Title: TTC8 (Tetratricopeptide repeat protein 8), Homo sapiens

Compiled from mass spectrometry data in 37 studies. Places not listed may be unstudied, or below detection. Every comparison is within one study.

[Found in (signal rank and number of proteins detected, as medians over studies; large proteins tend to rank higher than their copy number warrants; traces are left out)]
  nasal epithelium ALI culture	#2300 of 4300 (1 study)
  nasal epithelium ALI culture (Homo sapiens with Severe acute respiratory syndrome coronavirus 2)	#2400 of 4300 (1 study)
  cortical organoids	#2800 of 4800 (1 study)
  articular chondrocytes	#3800 of 7200 (1 study)
  cerebral organoids	#4300 of 7800 (1 study)
  SK-N-BE(2) cells	#4800 of 7600 (1 study)
  kidney tubulointerstitium	#4600 of 6800 (1 study)
  BE(2)-C cells	#4800 of 7400 (1 study)
  SH-SY5Y cells	#5000 of 7500 (5 studies, 3100 to 6500)
  medulloblastoma	#5400 of 8200 (1 study)
  medulloblastoma tumor	#5500 of 8300 (1 study)
  LNCaP cells	#5700 of 8800 (1 study)
  prefrontal cortex	#5700 of 8500 (1 study)
  lentoid bodies	#5700 of 8700 (1 study)
  kidney tubular epithelial cells	#5900 of 9200 (1 study)

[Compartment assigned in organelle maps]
  cytosol, including cytoskeleton	HCC827 cells, NCI-H322 cells
  cytosol	HEK293 cells

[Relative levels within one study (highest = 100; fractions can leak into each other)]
  MDA-MB-453 cells 100, SUM185PE cells 93, MDA-MB-231 cells 76, HCC1937 cells 64, down to HCC1599 cells 39
  MOLT-3 cells 100, P12-ICHIKAWA cells 97, Jurkat cells 78, CCRF-CEM cells 76, down to CCRF-SB cells 28

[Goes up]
  term vs second trimester gestation [extracellular vesicles isolated from human amniotic fluid]: 2.3-fold (n=6)
  serum starvation (0.01% FBS, 1 day) vs complete medium [proliferative early-passage human IMR90 lung fibroblasts]: 1.5-fold (n=3)
  day 4 vs day 0 of neuronal differentiation [H9 human embryonic stem cells differentiating into induced neurons by NGN2 induction]: 1.8-fold (n=2)
  day 6 vs day 0 of neuronal differentiation [H9 human embryonic stem cells differentiating into induced neurons by NGN2 induction]: 2.1-fold (n=2)
  day 8 vs day 0 of neuronal differentiation [H9 human embryonic stem cells differentiating into induced neurons by NGN2 induction]: 2.3-fold (n=2)
  day 10 vs day 0 of neuronal differentiation [H9 human embryonic stem cells differentiating into induced neurons by NGN2 induction]: 2.4-fold (n=2)
  day 12 vs day 0 of neuronal differentiation [H9 human embryonic stem cells differentiating into induced neurons by NGN2 induction]: 2.4-fold (n=2)
  palbociclib (24 h) vs DMSO [human MM.1S multiple myeloma cells]: 1.4-fold (n=2)
  day 18 vs day 0 of neuronal induction, 2D culture [human ReNcell neural stem cells differentiated into neurons]: 1.5-fold (n=2)
  retinoic acid in 10% FBS for 6 days vs undifferentiated [human SH-SY5Y neuroblastoma cells]: 1.9-fold (n=3)
  retinoic acid then retinoic acid plus TPA in 10% FBS for 6 days vs undifferentiated [human SH-SY5Y neuroblastoma cells]: 2.1-fold (n=3)
  differentiation for 10 days vs undifferentiated, wild type [human SH-SY5Y neuroblastoma cells]: 1.7-fold (n=3)

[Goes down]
  adrenocortical tumour vs normal adrenal tissue [adrenal gland tissue from children]: 1.6-fold (n=32)
  auxin-induced UPF1 depletion (15 h) vs DMSO [human HCT116 cells with auxin-inducible degron-tagged UPF1]: 1.5-fold (n=5)
  BI03058451 (1 µM, 24 h) vs DMSO [human HEK293 cells]: 1.6-fold (n=3)
  cycloheximide (100 µg/ml, 24 h) vs DMSO [human HEK293 cells]: 1.5-fold (n=3)
  CC-885 (1 µM, 24 h) vs DMSO [human HEK293 cells]: 1.5-fold (n=3)
  chronic heat stress 39 °C for 4 days vs 37 °C, Hsp90α knockout [human HEK293T cells]: 1.8-fold (n=3)
  DMAG-17 (3 days) vs untreated [proliferative early-passage human IMR90 lung fibroblasts]: 2.7-fold (n=3)
  iPSC 201B7 vs parental dermal fibroblasts [human induced pluripotent stem cells 201B7 vs human dermal fibroblasts HDF1388 in culture]: 3.2-fold (n=3)
  compound T (48 h) vs DMSO [human LNCaP cells]: 1.8-fold (n=3)
  palbociclib (7 days) vs DMSO, in serum-containing medium [human MDA-MB-231 breast cancer cells]: 1.4-fold (n=2)
  WEHI-092 (6 h) vs DMSO [human MDA-MB-231 breast cancer cells]: 2.3-fold (n=5)
  reconditioning with whole blood vs decellularized [tissue-engineered human veins]: 1.4-fold (n=15)

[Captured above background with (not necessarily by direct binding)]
  EGFP-MAST1 truncation mast27 pull-down vs EGFP alone [GFP-Trap pull-downs from human HEK293 cells overexpressing EGFP-tagged constructs]: quantified only in MAST1 trunc 27 (n=3)
  EGFP-MAST1 truncation mast116 pull-down vs EGFP alone [GFP-Trap pull-downs from human HEK293 cells overexpressing EGFP-tagged constructs]: quantified only in MAST1 trunc 116 (n=3)
  EGFP-MAST1 truncation mast168 pull-down vs EGFP alone [GFP-Trap pull-downs from human HEK293 cells overexpressing EGFP-tagged constructs]: quantified only in MAST1 trunc 168 (n=3)